## Danio rerio znfx1 (NFX1-type zinc finger-containing protein 1) [A0A8M9PND3]

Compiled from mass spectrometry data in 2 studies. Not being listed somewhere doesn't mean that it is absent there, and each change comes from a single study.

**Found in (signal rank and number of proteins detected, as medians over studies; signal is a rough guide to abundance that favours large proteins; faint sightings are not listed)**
- liver: rank 3500 of 5200 (1 study)
- PAC2 cells: rank 4100 of 6400 (1 study)

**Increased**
- day 14 (stationary phase) vs day 8 (exponential phase) — zebrafish PAC2 embryonic cell line cultured cells — 2.5x (n=4)
- day 28 (late stationary phase) vs day 4 (early exponential phase) — zebrafish PAC2 embryonic cell line cultured cells — 2.1x (n=3)